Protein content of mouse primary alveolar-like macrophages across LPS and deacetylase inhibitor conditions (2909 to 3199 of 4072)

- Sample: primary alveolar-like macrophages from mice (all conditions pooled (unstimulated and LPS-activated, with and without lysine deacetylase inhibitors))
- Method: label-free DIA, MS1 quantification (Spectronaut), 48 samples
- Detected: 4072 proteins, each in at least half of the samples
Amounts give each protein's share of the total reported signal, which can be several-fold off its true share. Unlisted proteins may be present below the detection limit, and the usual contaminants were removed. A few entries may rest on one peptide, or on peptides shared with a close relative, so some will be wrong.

Lss: 34 ppm, seen in 47 of 48; Ogt: 34 ppm; Babam1: 34 ppm; Znf703/Znf503: 34 ppm; Nhp2: 34 ppm, seen in 47 of 48; Ccna2: 34 ppm, seen in 41 of 48; Ndrg1: 34 ppm, seen in 47 of 48; Dach1: 34 ppm, seen in 45 of 48; Ube2j1: 34 ppm, seen in 45 of 48; Scaf4: 33 ppm; Ngly1: 33 ppm; Tnks1bp1: 33 ppm; Cryzl1: 33 ppm; Tma7: 33 ppm, seen in 42 of 48; Coq9: 33 ppm; Usp8: 33 ppm.
Ndufb9: 33 ppm; Ccnb1: 33 ppm; Necap2: 33 ppm, seen in 46 of 48; Ctu2: 33 ppm; Sin3a: 33 ppm, seen in 47 of 48; Mmp12: 33 ppm, seen in 42 of 48; Akr7a2: 33 ppm; Zbtb7a: 33 ppm; Patl1: 33 ppm, seen in 39 of 48; Ncoa5: 33 ppm; Adgre1: 33 ppm, seen in 44 of 48; Bckdha: 33 ppm, seen in 47 of 48; Abcf2: 33 ppm; Atp13a1: 33 ppm, seen in 45 of 48; Plod1: 33 ppm; Ripk3: 33 ppm.
Gosr1: 33 ppm; Grwd1: 33 ppm; Ggct: 33 ppm, seen in 46 of 48; Stat5b: 33 ppm, seen in 40 of 48; Rpp30: 33 ppm, seen in 47 of 48; Dhx30: 33 ppm; Rbm10: 33 ppm; Mtmr9: 33 ppm, seen in 41 of 48; Lpl: 33 ppm; Spg21: 33 ppm, seen in 47 of 48; Fbln1: 33 ppm, seen in 42 of 48; Rab2a: 33 ppm, seen in 46 of 48; Dtnbp1: 33 ppm; Sfr1: 33 ppm; Fndc3a: 33 ppm, seen in 47 of 48; Nosip: 32 ppm.
Smad2/Smad3/Smad9: 32 ppm, seen in 25 of 48; Itpr1: 32 ppm, seen in 46 of 48; Sike1: 32 ppm, seen in 42 of 48; Ccdc6: 32 ppm, seen in 46 of 48; Eml3: 32 ppm, seen in 44 of 48; Nle1: 32 ppm; Ap3m1: 32 ppm; Golim4: 32 ppm, seen in 41 of 48; Dtymk: 32 ppm; Mtmr3: 32 ppm; Pikfyve: 32 ppm, seen in 44 of 48; Vac14: 32 ppm, seen in 47 of 48; Samm50: 32 ppm; Pdpk1: 32 ppm, seen in 47 of 48; Arid1a: 32 ppm; Rgs10: 32 ppm.
Cul1: 32 ppm, seen in 45 of 48; Fah: 32 ppm; Hccs: 32 ppm; Gpr137b: 32 ppm, seen in 37 of 48; Szrd1: 32 ppm; Specc1: 32 ppm; Rars2: 32 ppm, seen in 46 of 48; Oga: 32 ppm, seen in 35 of 48; Armc8: 32 ppm; Dpp7: 32 ppm; Ube2q1: 32 ppm; Lpp: 32 ppm; Nat10: 32 ppm; Nt5c2: 32 ppm; Rnf114: 31 ppm, seen in 47 of 48; Rimoc1: 31 ppm, seen in 43 of 48.
Rabgef1: 31 ppm; Ssu72: 31 ppm; Pafah1b3: 31 ppm; Palld: 31 ppm, seen in 40 of 48; Stam2: 31 ppm, seen in 37 of 48; Usp10: 31 ppm; Srrm1: 31 ppm; Psmb3: 31 ppm; Adam17: 31 ppm, seen in 45 of 48; Mdc1: 31 ppm; Sec61a1: 31 ppm, seen in 45 of 48; Tcf25: 31 ppm; Haus8: 31 ppm, seen in 45 of 48; Eif4e2: 31 ppm; Ccdc127: 31 ppm, seen in 35 of 48; Degs1: 31 ppm, seen in 42 of 48.
Stambpl1: 31 ppm; Pstpip1: 31 ppm; Hdac5: 31 ppm, seen in 47 of 48; Runx1: 31 ppm; Znf148: 31 ppm, seen in 42 of 48; Ddx50: 31 ppm; Vamp7: 31 ppm, seen in 33 of 48; Golga4: 31 ppm; Spdl1: 31 ppm; Prkra: 31 ppm; Pml: 31 ppm, seen in 47 of 48; Man2a1: 31 ppm, seen in 42 of 48; Far1: 30 ppm, seen in 46 of 48; Dip2b: 30 ppm; Ogfod3: 30 ppm, seen in 41 of 48; Plaur: 30 ppm, seen in 45 of 48.
Birc5: 30 ppm, seen in 45 of 48; Parp1: 30 ppm; Parvb: 30 ppm, seen in 46 of 48; Mcat: 30 ppm; Ubxn2b: 30 ppm; Ndufa12: 30 ppm, seen in 44 of 48; Rpf2: 30 ppm, seen in 44 of 48; Frmd8: 30 ppm; Marcks: 30 ppm; Dnajc21: 30 ppm; Kif2c: 30 ppm; Dnmt3a: 30 ppm; Vps29: 30 ppm, seen in 43 of 48; Pdlim7: 30 ppm; Kif3b: 30 ppm; Bcap31: 30 ppm, seen in 42 of 48.
Smcr8: 30 ppm, seen in 43 of 48; Pigk: 30 ppm, seen in 46 of 48; Chkb: 30 ppm, seen in 46 of 48; Vnn3: 30 ppm, seen in 42 of 48; Poglut1: 30 ppm; Hypk: 30 ppm, seen in 47 of 48; Rchy1: 30 ppm, seen in 46 of 48; Mrpl1: 30 ppm, seen in 38 of 48; Strn3: 30 ppm, seen in 40 of 48; Sdf4: 30 ppm, seen in 37 of 48; Usp4: 30 ppm, seen in 38 of 48; Ddx54: 30 ppm; Bccip: 30 ppm, seen in 33 of 48; Chlsn: 30 ppm; Ehmt1: 29 ppm; Smpd4: 29 ppm, seen in 46 of 48.
Fam76b: 29 ppm; Itgav: 29 ppm, seen in 46 of 48; Prmt5: 29 ppm, seen in 47 of 48; Tox4: 29 ppm; Malt1: 29 ppm, seen in 47 of 48; Os9: 29 ppm, seen in 46 of 48; Ilf3: 29 ppm; Akr1b7: 29 ppm, seen in 42 of 48; Fgfr1op2: 29 ppm; Crnkl1: 29 ppm; Oxr1: 29 ppm, seen in 46 of 48; Rnf126: 29 ppm, seen in 34 of 48; Pbrm1: 29 ppm; Bod1l: 29 ppm; Stk38: 29 ppm; Ldhb: 29 ppm, seen in 47 of 48.
Slc12a9: 29 ppm, seen in 46 of 48; Mid1: 29 ppm; Tamm41: 29 ppm; Aldh3a2: 29 ppm; Dnajc24: 29 ppm, seen in 28 of 48; Tjap1: 29 ppm; Tfip11: 29 ppm; Plxna1: 29 ppm; Kif4: 29 ppm, seen in 37 of 48; Smap: 29 ppm; Sphk2: 29 ppm; Ddx47: 29 ppm, seen in 47 of 48; Snx9: 29 ppm, seen in 47 of 48; Afm: 29 ppm; Nbn: 29 ppm; Yy1: 29 ppm.
App: 29 ppm; Cog1: 29 ppm; Nol8: 29 ppm; Abhd11: 29 ppm, seen in 47 of 48; Khdc4: 29 ppm; Coq3: 29 ppm, seen in 38 of 48; Stx16: 29 ppm; Zc3h14: 29 ppm; Dtd2: 29 ppm; Timm23: 29 ppm, seen in 41 of 48; Tial1: 28 ppm, seen in 43 of 48; Naxd: 28 ppm; Mta3: 28 ppm; Dlgap4: 28 ppm, seen in 47 of 48; Txn2: 28 ppm, seen in 36 of 48; Tmem120a: 28 ppm, seen in 41 of 48.
Copg2: 28 ppm; Wnk3: 28 ppm, seen in 43 of 48; Knstrn: 28 ppm, seen in 36 of 48; Apobr: 28 ppm; Gtf2i: 28 ppm, seen in 47 of 48; Bud13: 28 ppm, seen in 26 of 48; Plscr3: 28 ppm, seen in 41 of 48; Rhoc: 28 ppm, seen in 46 of 48; Incenp: 28 ppm, seen in 46 of 48; Commd1: 28 ppm; Slc7a2: 28 ppm, seen in 47 of 48; Tyk2: 28 ppm; Tmcc1: 28 ppm, seen in 33 of 48; Ezh2: 28 ppm, seen in 44 of 48; Parg: 28 ppm; Thoc7: 28 ppm, seen in 36 of 48.
Wdr55: 28 ppm, seen in 47 of 48; Ythdf2: 28 ppm, seen in 32 of 48; Rnaseh2c: 28 ppm, seen in 33 of 48; Gnpat: 28 ppm, seen in 37 of 48; Rala: 28 ppm, seen in 27 of 48; Acsl4: 28 ppm; Pepd: 28 ppm; Scamp2: 28 ppm, seen in 47 of 48; F10: 28 ppm, seen in 47 of 48; Ckap4: 28 ppm, seen in 45 of 48; Usp9x: 28 ppm; Xpa: 27 ppm, seen in 40 of 48; Araf: 27 ppm, seen in 45 of 48; Sil1: 27 ppm; Baz1a: 27 ppm; Bag3: 27 ppm, seen in 46 of 48.
Spty2d1: 27 ppm, seen in 41 of 48; Limd2: 27 ppm, seen in 46 of 48; Babam2: 27 ppm, seen in 44 of 48; Exosc7: 27 ppm; Ikbke: 27 ppm, seen in 40 of 48; Dhrs13: 27 ppm; Riox2: 27 ppm; Ubqln2: 27 ppm, seen in 46 of 48; Prmt1: 27 ppm, seen in 46 of 48; Dok1: 27 ppm, seen in 42 of 48; Rnaset2a/Rnaset2b: 27 ppm, seen in 43 of 48; Nit1: 27 ppm, seen in 47 of 48; Cog6: 27 ppm, seen in 47 of 48; Alcam: 27 ppm, seen in 47 of 48; Txndc9: 27 ppm; Tyms: 27 ppm.
Jup: 27 ppm, seen in 42 of 48; Usp19: 27 ppm; Man2b2: 27 ppm; Ndufs2: 27 ppm, seen in 26 of 48; Mia3: 27 ppm; Dynll1: 27 ppm, seen in 33 of 48; Lrch3: 27 ppm; Fyb1: 27 ppm; Mapk8ip3: 27 ppm; Ccdc51: 27 ppm, seen in 46 of 48; Tgs1: 27 ppm, seen in 45 of 48; Akt1s1: 27 ppm; Arf1: 27 ppm; Ttc27: 27 ppm, seen in 47 of 48; Slc31a2: 27 ppm, seen in 25 of 48; Evl: 27 ppm.
Dohh: 27 ppm; Mindy1: 27 ppm, seen in 47 of 48; Ndc1: 27 ppm, seen in 46 of 48; Ankle2: 27 ppm, seen in 47 of 48; Nek9: 27 ppm; Ide: 27 ppm; Cdk5: 27 ppm, seen in 25 of 48; Rplp1: 27 ppm, seen in 43 of 48; Cuedc2: 26 ppm, seen in 36 of 48; Iars2: 26 ppm, seen in 46 of 48; Tssc4: 26 ppm; Abcb1a: 26 ppm, seen in 41 of 48; Ptk2: 26 ppm, seen in 40 of 48; Endog: 26 ppm; Casp9: 26 ppm, seen in 46 of 48; Asap1: 26 ppm.
Prr14: 26 ppm, seen in 35 of 48; Fnta: 26 ppm, seen in 47 of 48; Memo1: 26 ppm, seen in 44 of 48; Uaca: 26 ppm; Rbm38: 26 ppm; Tusc1: 26 ppm, seen in 46 of 48; Axl: 26 ppm, seen in 40 of 48; Macf1: 26 ppm; Ddx10: 26 ppm, seen in 44 of 48; Esf1: 26 ppm; Yipf4: 26 ppm, seen in 32 of 48; Cks2: 26 ppm, seen in 42 of 48; Ugt1a7: 26 ppm, seen in 47 of 48; Sf3a2: 26 ppm; Slc39a7: 26 ppm, seen in 39 of 48; Reep5: 26 ppm, seen in 41 of 48.
Rnf2: 26 ppm, seen in 46 of 48; Msto1: 26 ppm; Adgrl2: 26 ppm.